**Rattus norvegicus Chrm2 (Muscarinic acetylcholine receptor M2) [P10980]**

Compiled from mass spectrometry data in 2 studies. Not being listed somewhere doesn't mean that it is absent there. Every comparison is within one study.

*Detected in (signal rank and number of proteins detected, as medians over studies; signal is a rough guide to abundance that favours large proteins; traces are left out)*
left atrium — rank 3200 of 5600 (1 study)
right atrium — rank 3600 of 5700 (1 study)

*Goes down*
Tbx18 transduction vs GFP transduction [neonatal rat ventricular myocytes in culture]: 1.6-fold (n=5)